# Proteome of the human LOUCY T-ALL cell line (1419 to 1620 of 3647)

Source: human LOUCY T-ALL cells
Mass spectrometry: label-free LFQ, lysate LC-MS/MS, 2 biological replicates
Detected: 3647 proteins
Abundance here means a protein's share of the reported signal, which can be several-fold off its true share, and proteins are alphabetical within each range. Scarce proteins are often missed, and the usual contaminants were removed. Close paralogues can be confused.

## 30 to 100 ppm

| symbol | description |
| --- | --- |
| ABCF2 | ATP-binding cassette sub-family F member 2 |
| ABRACL | Costars family protein ABRACL |
| ACAD9 | Complex I assembly factor ACAD9, mitochondrial |
| ACAP1 | Arf-GAP with coiled-coil, ANK repeat and PH domain-containing protein 1 |
| ACBD3 | Golgi resident protein GCP60 |
| ADRM1 | Proteasomal ubiquitin receptor ADRM1 |
| AK3 | GTP:AMP phosphotransferase AK3, mitochondrial |
| AK4 | Adenylate kinase 4, mitochondrial |
| ALDH4A1 | Delta-1-pyrroline-5-carboxylate dehydrogenase, mitochondrial |
| AP1G1 | AP-1 complex subunit gamma-1 |
| AP2A2 | AP-2 complex subunit alpha-2 |
| AP2M1 | AP-2 complex subunit mu |
| ARF5 | ADP-ribosylation factor 5 |
| ARHGAP25 | Rho GTPase-activating protein 25 |
| ARL8A | ADP-ribosylation factor-like protein 8A |
| ARRB1 | Beta-arrestin-1 |
| ATP5F1D | ATP synthase F(1) complex subunit delta, mitochondrial |
| BACC1 | BPTF-associated chromatin complex component 1 |
| CAB39 | Calcium-binding protein 39 |
| CARHSP1 | Calcium-regulated heat-stable protein 1 |
| CASP2 | Caspase-2 |
| CBL | E3 ubiquitin-protein ligase CBL |
| CDK11A/CDK11B | Cyclin-dependent kinase 11A |
| CDK5 | Cyclin-dependent kinase 5 |
| CDK5RAP3 | CDK5 regulatory subunit-associated protein 3 |
| CENPF | Centromere protein F |
| CHD1L | Chromodomain-helicase-DNA-binding protein 1-like |
| CHMP4B | Charged multivesicular body protein 4b |
| CHMP5 | Charged multivesicular body protein 5 |
| CHTOP | Chromatin target of PRMT1 protein |
| CIAO1 | Probable cytosolic iron-sulfur protein assembly protein CIAO1 |
| CKS1B | Cyclin-dependent kinases regulatory subunit 1 |
| CLASP2 | CLIP-associating protein 2 |
| CMAS | N-acylneuraminate cytidylyltransferase |
| CNN3 | Calponin-3 |
| CNP | 2',3'-cyclic-nucleotide 3'-phosphodiesterase |
| COPS5 | COP9 signalosome complex subunit 5 |
| COPS8 | COP9 signalosome complex subunit 8 |
| CPOX | Oxygen-dependent coproporphyrinogen-III oxidase, mitochondrial |
| CPSF1 | Cleavage and polyadenylation specificity factor subunit 1 |
| CPSF2 | Cleavage and polyadenylation specificity factor subunit 2 |
| CPSF7 | Cleavage and polyadenylation specificity factor subunit 7 |
| CSTF1 | Cleavage stimulation factor subunit 1 |
| CTR9 | RNA polymerase-associated protein CTR9 homolog |
| CUL5 | Cullin-5 |
| CYB5A | Cytochrome b5 |
| DBR1 | Lariat debranching enzyme |
| DCPS | m7GpppX diphosphatase |
| DCTD | Deoxycytidylate deaminase |
| DCXR | L-xylulose reductase |
| DENND3 | DENN domain-containing protein 3 |
| DENR | Density-regulated protein |
| DFFA | DNA fragmentation factor subunit alpha |
| DHCR24 | Delta(24)-sterol reductase |
| DIABLO | Diablo IAP-binding mitochondrial protein |
| DNMT3B | DNA (cytosine-5)-methyltransferase 3B |
| DNPH1 | 5-hydroxymethyl-dUMP N-hydrolase |
| DRAP1 | Dr1-associated corepressor |
| DTYMK | Thymidylate kinase |
| EIF2AK2 | Interferon-induced, double-stranded RNA-activated protein kinase |
| EIF2B1 | Translation initiation factor eIF2B subunit alpha |
| ENSA | Alpha-endosulfine |
| ENY2 | Transcription and mRNA export factor ENY2 |
| ERAP2 | Endoplasmic reticulum aminopeptidase 2 |
| FAM120A/FAM120A2P | Constitutive coactivator of PPAR-gamma-like protein 1 |
| FASTKD2 | FAST kinase domain-containing protein 2, mitochondrial |
| GALK1 | Galactokinase |
| GFUS | GDP-L-fucose synthase |
| GLIPR2 | Golgi-associated plant pathogenesis-related protein 1 |
| GMDS | GDP-mannose 4,6 dehydratase |
| GNL1 | Guanine nucleotide-binding protein-like 1 |
| GNPDA1 | Glucosamine-6-phosphate deaminase 1 |
| GRWD1 | Glutamate-rich WD repeat-containing protein 1 |
| GTF2F1 | General transcription factor IIF subunit 1 |
| GTF2F2 | General transcription factor IIF subunit 2 |
| H1-10 | Histone H1.10 |
| HDGFL2 | Hepatoma-derived growth factor-related protein 2 |
| HEATR1 | HEAT repeat-containing protein 1 |
| HEXIM1 | Protein HEXIM1 |
| HIBADH | 3-hydroxyisobutyrate dehydrogenase, mitochondrial |
| HLA-C | HLA class I histocompatibility antigen, C alpha chain |
| HNRNPLL | Heterogeneous nuclear ribonucleoprotein L-like |
| HSPA14 | Heat shock 70 kDa protein 14 |
| IDH3B | Isocitrate dehydrogenase [NAD] subunit beta, mitochondrial |
| IDI1/IDI2 | Isopentenyl-diphosphate Delta-isomerase 1 |
| IKZF1 | DNA-binding protein Ikaros |
| IKZF2/IKZF4 | Zinc finger protein Helios |
| IMPDH1 | Inosine-5'-monophosphate dehydrogenase 1 |
| IRF2BP2 | Interferon regulatory factor 2-binding protein 2 |
| ITPA | Inosine triphosphate pyrophosphatase |
| IVD | Isovaleryl-CoA dehydrogenase, mitochondrial |
| JPT2 | Jupiter microtubule associated homolog 2 |
| KIF2C | Kinesin-like protein KIF2C |
| KPNA3 | Importin subunit alpha-4 |
| KRI1 | Protein KRI1 homolog |
| LAMTOR1 | Ragulator complex protein LAMTOR1 |
| LGALS9/LGALS9B/LGALS9C | Galectin-9 |
| LRBA | Lipopolysaccharide-responsive and beige-like anchor protein |
| LRRC40 | Leucine-rich repeat-containing protein 40 |
| MFAP1 | Microfibrillar-associated protein 1 |
| MIX23 | Protein MIX23 |
| MLEC | Malectin |
| MRPL12 | Large ribosomal subunit protein bL12m |
| MTA1 | Metastasis-associated protein MTA1 |
| NAGK | N-acetyl-D-glucosamine kinase |
| NDUFA4 | Cytochrome c oxidase subunit NDUFA4 |
| NDUFA5 | NADH dehydrogenase [ubiquinone] 1 alpha subcomplex subunit 5 |
| NDUFA8 | NADH dehydrogenase [ubiquinone] 1 alpha subcomplex subunit 8 |
| NFKB1 | Nuclear factor NF-kappa-B p105 subunit |
| NHP2 | H/ACA ribonucleoprotein complex subunit 2 |
| NPC2 | NPC intracellular cholesterol transporter 2 |
| NPLOC4 | Nuclear protein localization protein 4 homolog |
| NRAS | GTPase NRas |
| NUDT1 | Oxidized purine nucleoside triphosphate hydrolase |
| NUP160 | Nuclear pore complex protein Nup160 |
| NUP62 | Nuclear pore glycoprotein p62 |
| P4HA1 | Prolyl 4-hydroxylase subunit alpha-1 |
| PALM2AKAP2 | PALM2-AKAP2 fusion protein |
| PARVG | Gamma-parvin |
| PBK | Lymphokine-activated killer T-cell-originated protein kinase |
| PCM1 | Pericentriolar material 1 protein |
| PDAP1 | 28 kDa heat- and acid-stable phosphoprotein |
| PDIA5 | Protein disulfide-isomerase A5 |
| PDLIM7 | PDZ and LIM domain protein 7 |
| PELP1 | Proline-, glutamic acid- and leucine-rich protein 1 |
| PITHD1 | PITH domain-containing protein 1 |
| POLA1 | DNA polymerase alpha catalytic subunit |
| POLD1 | DNA polymerase delta catalytic subunit |
| POLDIP3 | Polymerase delta-interacting protein 3 |
| PPAT | Amidophosphoribosyltransferase |
| PPP1R8 | Nuclear inhibitor of protein phosphatase 1 |
| PPP4C | Serine/threonine-protein phosphatase 4 catalytic subunit |
| PPP4R2 | Serine/threonine-protein phosphatase 4 regulatory subunit 2 |
| PPP4R3A | Serine/threonine-protein phosphatase 4 regulatory subunit 3A |
| PPT1 | Palmitoyl-protein thioesterase 1 |
| PQBP1 | Polyglutamine-binding protein 1 |
| PRPSAP1 | Phosphoribosyl pyrophosphate synthase-associated protein 1 |
| PSMG1 | Proteasome assembly chaperone 1 |
| PSMG2 | Proteasome assembly chaperone 2 |
| PTBP3 | Polypyrimidine tract-binding protein 3 |
| PTK7 | Inactive tyrosine-protein kinase 7 |
| PTPA | Serine/threonine-protein phosphatase 2A activator |
| PTPN1 | Tyrosine-protein phosphatase non-receptor type 1 |
| PYGB | Glycogen phosphorylase, brain form |
| RAB8A | Ras-related protein Rab-8A |
| RAD23A | UV excision repair protein RAD23 homolog A |
| RAD50 | DNA repair protein RAD50 |
| RALB | Ras-related protein Ral-B |
| RANBP3 | Ran-binding protein 3 |
| RAP1GAP2/RAP1GAP | Rap1 GTPase-activating protein 2 |
| RASAL3/DAB2IP/RASAL2 | RAS protein activator like-3 |
| RB1 | Retinoblastoma-associated protein |
| RBM3 | RNA-binding protein 3 |
| RCOR1 | REST corepressor 1 |
| RNF20 | E3 ubiquitin-protein ligase BRE1A |
| RNF213 | E3 ubiquitin-protein ligase RNF213 |
| RTF1 | RNA polymerase-associated protein RTF1 homolog |
| SCAMP1 | Secretory carrier-associated membrane protein 1 |
| SCRN1 | Secernin-1 |
| SDF2L1 | Stromal cell-derived factor 2-like protein 1 |
| SEC61A1/SEC61A2 | Protein transport protein Sec61 subunit alpha isoform 1 |
| SEH1L | Nucleoporin SEH1 |
| SLC12A6/SLC12A4 | Solute carrier family 12 member 6 |
| SLC16A1 | Monocarboxylate transporter 1 |
| SLC2A1 | Solute carrier family 2, facilitated glucose transporter member 1 |
| SLK | STE20-like serine/threonine-protein kinase |
| SMARCAD1 | SWI/SNF-related matrix-associated actin-dependent regulator of chromatin subfamily A containing DEAD/H box 1 |
| SNAP23 | Synaptosomal-associated protein 23 |
| SNRPB2 | U2 small nuclear ribonucleoprotein B'' |
| SNX2 | Sorting nexin-2 |
| SRPRB | Signal recognition particle receptor subunit beta |
| SRSF4 | Serine/arginine-rich splicing factor 4 |
| SSR4 | Translocon-associated protein subunit delta |
| STAU1 | Double-stranded RNA-binding protein Staufen homolog 1 |
| STK4 | Serine/threonine-protein kinase 4 |
| SUCLG1 | Succinate--CoA ligase [ADP/GDP-forming] subunit alpha, mitochondrial |
| SUN2 | SUN domain-containing protein 2 |
| SYMPK | Symplekin |
| TACC3 | Transforming acidic coiled-coil-containing protein 3 |
| TBL3 | Transducin beta-like protein 3 |
| TECR | Very-long-chain enoyl-CoA reductase |
| TM9SF2 | Transmembrane 9 superfamily member 2 |
| TMED9 | Transmembrane emp24 domain-containing protein 9 |
| TP53 | Cellular tumor antigen p53 |
| TPM2 | Tropomyosin beta chain |
| TRAPPC9 | Trafficking protein particle complex subunit 9 |
| TRIM33 | E3 ubiquitin-protein ligase TRIM33 |
| TRMT10C | tRNA methyltransferase 10 homolog C |
| TXNDC12 | Thioredoxin domain-containing protein 12 |
| UBA5 | Ubiquitin-like modifier-activating enzyme 5 |
| UBE2C | Ubiquitin-conjugating enzyme E2 C |
| UFD1 | Ubiquitin recognition factor in ER-associated degradation protein 1 |
| UGDH | UDP-glucose 6-dehydrogenase |
| VAV3 | Guanine nucleotide exchange factor VAV3 |
| VBP1 | Prefoldin subunit 3 |
| VPS26A | Vacuolar protein sorting-associated protein 26A |
| VPS29 | Vacuolar protein sorting-associated protein 29 |
| VTA1 | Vacuolar protein sorting-associated protein VTA1 homolog |
| WBP11 | WW domain-binding protein 11 |
| XRCC1 | DNA repair protein XRCC1 |
| ZC3HAV1L | Zinc finger CCCH-type antiviral protein 1-like |
| ZRANB2 | Zinc finger Ran-binding domain-containing protein 2 |